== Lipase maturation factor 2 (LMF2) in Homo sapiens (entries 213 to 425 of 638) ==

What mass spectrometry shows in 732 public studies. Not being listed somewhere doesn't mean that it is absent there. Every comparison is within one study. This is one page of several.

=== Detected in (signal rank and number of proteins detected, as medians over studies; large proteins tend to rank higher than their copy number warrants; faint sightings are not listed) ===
cerebellum; rank 2100 of 3700 (1 study)
nasal epithelium ALI culture (Homo sapiens with Severe acute respiratory syndrome coronavirus 2); rank 2200 of 4300 (1 study)
HPAC cells; rank 2700 of 6100 (1 study)
bronchial epithelial cells; rank 2300 of 4600 (2 studies, 2100 to 2500)
AML cells; rank 2600 of 6000 (1 study)
MRC-5 cells (Homo sapiens with Simian adenovirus Y25 with Severe acute respiratory syndrome coronavirus 2); rank 2600 of 5900 (1 study)
Huh7 cells (Homo sapiens with SARS coronavirus); rank 2700 of 6500 (1 study)
THP-1 macrophages; rank 2500 of 5500 (3 studies, 1800 to 3300)
low-grade serous ovarian cancer cells; rank 2000 of 3400 (1 study)
lung; rank 3200 of 8800 (3 studies, 2500 to 3600)
jejunal mucosa; rank 2800 of 6400 (1 study)
OE33 cells; rank 2500 of 5500 (1 study)
WM239A cells; rank 2900 of 7200 (1 study)
UM-UC-3 cells; rank 2500 of 5200 (1 study)
MDA-MB-231 cells; rank 2500 of 5300 (16 studies, middle half 2300 to 3300)
H441 cells; rank 3000 of 7600 (3 studies, 1500 to 4500)
SU.86.86 cells; rank 3100 of 7900 (1 study)
ovarian clear cell carcinoma cells; rank 2700 of 6100 (1 study)
HUVEC-CS cells; rank 2700 of 5900 (1 study)
SW1990 cells; rank 2900 of 7000 (1 study)
HEK293 cells; rank 2900 of 7100 (32 studies, middle half 2100 to 3700)
Huh-7 Lunet cells; rank 1800 of 2700 (1 study)
RCC4 cells; rank 2800 of 6300 (1 study)
skin; rank 2600 of 5200 (3 studies, 1500 to 3500)
SUM159PT cells; rank 2600 of 5600 (3 studies, 2500 to 4800)
ACH-3P cells; rank 1800 of 2600 (1 study)
MCF10A cells; rank 2800 of 6300 (7 studies, 1200 to 4100)
LGG275 astrocytoma cells; rank 2600 of 5300 (1 study)
anterior lens capsule; rank 2600 of 5500 (1 study)
AML blasts; rank 2700 of 5800 (2 studies, 2200 to 3200)
pleura; rank 2700 of 5500 (1 study)
nasal epithelium ALI culture; rank 2300 of 4300 (1 study)
T cells; rank 2400 of 4600 (4 studies, 1400 to 3200)
interventricular septum; rank 2600 of 5400 (1 study)
blastocyst; rank 2700 of 5800 (1 study)
jejunal enteroids; rank 2900 of 6700 (1 study)
macrophages; rank 2200 of 3600 (2 studies, 1700 to 2600)
AC16 cells; rank 2900 of 6500 (2 studies, 2200 to 3600)
lentoid bodies; rank 3400 of 8700 (1 study)
GSC456 glioblastoma stem cells; rank 3000 of 7000 (1 study)
liver metastasis; rank 3000 of 7000 (1 study)
Caki-2 cells; rank 2100 of 3300 (1 study)
synovial fibroblasts; rank 2800 of 6000 (1 study)
iPSC-derived neuronal cells; rank 3200 of 7600 (1 study)
KGN cells; rank 2400 of 4200 (2 studies, 2000 to 2800)
RPMI-8226 cells; rank 2900 of 6200 (2 studies, 2400 to 3400)
LNCaP cells; rank 2900 of 6300 (5 studies, 1400 to 4200)
NCI-H660 cells; rank 3600 of 9500 (1 study)
dermal microvascular endothelial cells; rank 3000 of 6700 (2 studies, 2200 to 3800)
bone marrow mesenchymal progenitor cells; rank 2200 of 3500 (1 study)
choroid plexus organoids; rank 2900 of 6300 (1 study)
brain endothelial cells; rank 3400 of 8500 (1 study)
ARPE-19 cells; rank 3000 of 6600 (2 studies, 2500 to 3500)
endothelial colony forming cells; rank 3400 of 8300 (1 study)
92-1 cells; rank 2000 of 2900 (1 study)
peripheral blood AML blasts; rank 2800 of 5500 (1 study)
retinal pigment epithelium; rank 3100 of 7100 (1 study)
HT-29 cells; rank 3400 of 8300 (4 studies, 1100 to 5300)
breast; rank 3000 of 6600 (2 studies, 2800 to 3300)
adrenal gland; rank 2600 of 4900 (2 studies, 2400 to 2900)
cervical squamous cell carcinoma cells; rank 3000 of 6300 (1 study)
microglia; rank 3200 of 7200 (1 study)
tumor pericytes; rank 2800 of 5600 (1 study)
bronchial epithelial cells (Homo sapiens with Severe acute respiratory syndrome coronavirus 2); rank 2800 of 5400 (1 study)
EGI-1 cells; rank 2900 of 5800 (1 study)
Caco-2 cells; rank 3000 of 6300 (2 studies, 2900 to 3100)
intermediate monocytes; rank 2400 of 4100 (1 study)
prostate cancer cells; rank 3500 of 8400 (2 studies, 2900 to 4000)
451Lu cells; rank 2400 of 4000 (1 study)
intestinal epithelial cell monolayers; rank 2800 of 5500 (1 study)
NB1 cells; rank 3500 of 8300 (2 studies)
bronchial epithelial cells (Homo sapiens with Severe acute respiratory syndrome-related coronavirus); rank 2800 of 5400 (1 study)
lung adenocarcinoma cells; rank 3200 of 7100 (2 studies)
EBC-1 cells; rank 3200 of 7100 (1 study)
MDA-MB-468 cells; rank 3500 of 8200 (2 studies, 3000 to 3900)
esophagus; rank 2900 of 5800 (3 studies, 940 to 4000)
blood neutrophils; rank 2400 of 3800 (2 studies, 2000 to 2800)
ovarian tumor; rank 3300 of 7300 (3 studies, 3100 to 3400)
nasal mucosa; rank 2400 of 4000 (1 study)
cerebral organoids; rank 3400 of 7700 (2 studies, 2800 to 4000)
A549 cells; rank 3300 of 7300 (14 studies, middle half 2800 to 4400)
RH36 cells; rank 2500 of 4300 (1 study)
RD cells; rank 3400 of 7700 (2 studies, 3100 to 3700)
pancreatic duct-like organoids; rank 2500 of 4200 (1 study)
glioblastoma primary cells; rank 2200 of 3200 (1 study)
HPNE cells; rank 2700 of 4900 (1 study)
HT-1080 cells; rank 3600 of 8200 (3 studies, 3000 to 3800)
pancreatic cancer cell lines; rank 2300 of 3500 (1 study)
monocyte-derived mature dendritic cells; rank 2400 of 3900 (1 study)
gastric cancer cell lines; rank 3400 of 7500 (1 study)
KURAMOCHI cells; rank 2800 of 5100 (1 study)
T24 cells; rank 3500 of 7700 (2 studies, 2400 to 4600)
OMM2.3 cells; rank 2300 of 3300 (1 study)
pancreatic neuroendocrine neoplasm; rank 3300 of 7000 (1 study)
heart left ventricle; rank 3300 of 6800 (2 studies, 3100 to 3400)
patient-derived glioblastoma cells; rank 2500 of 4100 (1 study)
AGS cells; rank 2900 of 5300 (3 studies, 2200 to 3200)
kidney tubular epithelial cells; rank 3800 of 9200 (1 study)
kidney tubules; rank 2800 of 5000 (1 study)
cardiac organoids; rank 2900 of 5200 (2 studies, 2300 to 3500)
kidney tubulointerstitium; rank 3300 of 6800 (1 study)
tumor; rank 3200 of 6200 (1 study)
rectal cancer; rank 2600 of 4000 (1 study)
MM.1S cells; rank 3200 of 6100 (4 studies, 2100 to 4400)
pelvis; rank 3000 of 5400 (1 study)
urinary bladder; rank 2700 of 4600 (1 study)
bronchoalveolar lavage fluid; rank 2800 of 4600 (1 study)
vertebra; rank 3100 of 5700 (1 study)
U-87 MG cells; rank 3500 of 7400 (3 studies, 1100 to 3900)
cultured breast cell line; rank 3400 of 6900 (1 study)
OV81.2 cells; rank 3500 of 7200 (1 study)
dental pulp stem cells; rank 2700 of 4400 (1 study)
heart; rank 2700 of 4300 (2 studies, 2600 to 2800)
iPSC-derived midbrain dopaminergic neurons; rank 3400 of 6800 (2 studies, 2900 to 3800)
iPSC-derived cardiomyocytes; rank 3300 of 6400 (4 studies, 2400 to 5600)
BT-20 cells; rank 3700 of 8100 (1 study)
RPE1 cells; rank 2900 of 5100 (2 studies, 2700 to 3200)
T47D cells; rank 3300 of 6400 (2 studies, 3000 to 3600)
carotid atherosclerotic plaque; rank 2800 of 4400 (1 study)
SNU-C5 cells (Homo sapiens with Escherichia coli); rank 4000 of 9100 (1 study)
temporal artery; rank 2700 of 4200 (1 study)
SK-MEL-2 cells; rank 3400 of 6600 (1 study)
high-grade glioma; rank 2800 of 4600 (1 study)
U2OS cells; rank 3400 of 6700 (12 studies, middle half 2600 to 4100)
mature monocyte-derived dendritic cells (Homo sapiens with human herpesvirus 2); rank 2600 of 3800 (1 study)
SNU-C5 cells; rank 3700 of 8000 (1 study)
IGROV1 cells; rank 3000 of 5200 (1 study)
MIA PaCa-2 cells; rank 3400 of 6500 (4 studies, 2500 to 3700)
A549-ACE2 cells; rank 3400 of 6300 (1 study)
HepAD38 cells; rank 2800 of 4400 (1 study)
SKOV3-IP1 cells; rank 3400 of 6300 (1 study)
peripheral blood leukemia cells; rank 3200 of 5600 (2 studies, 2500 to 3800)
CD4+CCR6+ T cells; rank 3000 of 5000 (1 study)
kidney cortex; rank 3300 of 6200 (1 study)
HEK293T cells; rank 3400 of 6300 (20 studies, middle half 2400 to 3800)
cortical organoids; rank 3000 of 4900 (3 studies, 2000 to 4100)
BT-474 cells; rank 3700 of 7700 (2 studies, 3000 to 4500)
iPSC-derived cardiac cells; rank 3500 of 6800 (1 study)
SH-SY5Y cells; rank 3800 of 8000 (10 studies, middle half 2500 to 4100)
H1299 cells; rank 3700 of 7500 (2 studies, 2800 to 4600)
RKO cells; rank 3100 of 5400 (2 studies, 2400 to 3800)
H4 cells; rank 3100 of 5100 (1 study)
peripheral blood leukocytes; rank 2700 of 4100 (1 study)
cultured adipocytes; rank 3300 of 6000 (1 study)
MDA-MB-231-LM2 cells; rank 3200 of 5600 (1 study)
HFF cells infected with parasites (Toxoplasma gondii with Homo sapiens); rank 2700 of 4000 (1 study)
MCF7 and T47D cells; rank 3700 of 7400 (1 study)
DKFZ-BT66 cells; rank 3300 of 5700 (1 study)
iPSC-derived microglia; rank 3500 of 6700 (2 studies, 3200 to 3900)
A549-ACE2 cells (Homo sapiens with Severe acute respiratory syndrome coronavirus 2); rank 3400 of 6300 (1 study)
occipital artery; rank 2800 of 4200 (1 study)
DLD-1 cells; rank 4200 of 9300 (2 studies, 3800 to 4600)
PANC-1 cells; rank 3700 of 7200 (4 studies, 2600 to 4800)
SCC13 cells; rank 2900 of 4400 (1 study)
peripheral blood mononuclear cells; rank 3400 of 5900 (3 studies, 3100 to 3800)
Ewing sarcoma cells; rank 3800 of 7300 (1 study)
skull bone marrow; rank 2900 of 4300 (1 study)
oral squamous cell carcinoma; rank 3000 of 4600 (1 study)
intestinal organoid monolayers (Homo sapiens with microbial community); rank 3500 of 6300 (1 study)
colon mucosa; rank 2900 of 4200 (1 study)
HFFF2 cells; rank 3600 of 6700 (1 study)
PC-3 cells; rank 3900 of 7500 (5 studies, 2100 to 4100)
enteroids; rank 3500 of 6300 (1 study)
HK-2 cells (Homo sapiens with Severe acute respiratory syndrome coronavirus 2); rank 2900 of 4300 (1 study)
iPSC-derived macrophages; rank 3300 of 5300 (3 studies, 2000 to 4400)
blood platelets; rank 2900 of 4100 (1 study)
HAP1 cells; rank 3800 of 7100 (8 studies, middle half 3100 to 4200)
colon goblet cells; rank 3700 of 6800 (1 study)
22Rv1 cells; rank 3900 of 7000 (2 studies, 2600 to 5100)
HFFF2 cells (Homo sapiens with Human betaherpesvirus 5); rank 3800 of 6800 (1 study)
PNT1A cells; rank 3400 of 5300 (1 study)
SW480 cells; rank 4000 of 7500 (4 studies, 2000 to 4800)
iPSC-derived neurons; rank 4200 of 8100 (3 studies, 4000 to 5400)
MV4-11 cells; rank 3900 of 7000 (4 studies, 2600 to 4400)
myocardium; rank 3600 of 6000 (1 study)
colon organoids; rank 4000 of 7500 (1 study)
colorectal tumor; rank 4700 of 10000 (1 study)
MCF-7 cells; rank 4000 of 7400 (11 studies, middle half 2900 to 4200)
skull; rank 3300 of 5100 (1 study)
stem cell-derived islets; rank 3200 of 4700 (1 study)
cerebral cortex; rank 3700 of 6200 (2 studies, 3500 to 3900)
TT cells; rank 4200 of 8100 (1 study)
A375 cells; rank 3600 of 6000 (3 studies, 2900 to 4600)
fibroblasts (Homo sapiens with Human betaherpesvirus 5); rank 3900 of 6900 (1 study)
AsPC-1 cells; rank 3900 of 6700 (1 study)
HCCLM3 cells; rank 3600 of 5800 (1 study)
SK-BR-3 cells; rank 3600 of 5600 (1 study)
SD-1 cells; rank 3600 of 5700 (1 study)
stem cell-derived cerebral organoids; rank 3600 of 5600 (1 study)
HCT116 cells; rank 4000 of 6900 (8 studies, middle half 3700 to 4200)
induced neurons; rank 4000 of 7000 (4 studies, 2200 to 4500)
A549 cells (Homo sapiens with Influenza A virus); rank 4500 of 8800 (2 studies, 4400 to 4700)
VCaP cells; rank 4100 of 7100 (1 study)
T-REx-293 cells; rank 4100 of 7100 (2 studies, 2900 to 5300)
cancer cell lines; rank 3900 of 6600 (1 study)
A549-hACE2 cells (Homo sapiens with Severe acute respiratory syndrome coronavirus 2); rank 4000 of 6700 (1 study)
HaCaT cells; rank 4600 of 9000 (2 studies)
memory T cells; rank 3600 of 5500 (1 study)
HPAF-II cells; rank 3400 of 4900 (1 study)
A549-hACE2 cells; rank 4000 of 6700 (1 study)
LS180 cells; rank 5100 of 11000 (1 study)
U937 cells; rank 3800 of 5800 (2 studies, 2500 to 5000)
CD34+ hematopoietic stem/progenitor cells; rank 4100 of 7000 (1 study)
Panc 10.05 cells; rank 3600 of 5500 (1 study)
K562 cells; rank 4200 of 7100 (6 studies, 2300 to 5700)
PSN1 cells; rank 4700 of 8900 (1 study)
SW1463 cells; rank 4600 of 8600 (1 study)
fibroblasts (Homo sapiens with human cytomegalovirus); rank 4100 of 6600 (1 study)
KG-1 cells; rank 3900 of 6000 (1 study)
QBI-293 cells; rank 4300 of 7000 (1 study)
leukemic stem/progenitor cells; rank 4600 of 7800 (1 study)
HL-60 cells; rank 3900 of 5700 (1 study)
induced pluripotent stem cells; rank 4500 of 7700 (7 studies, 3000 to 5100)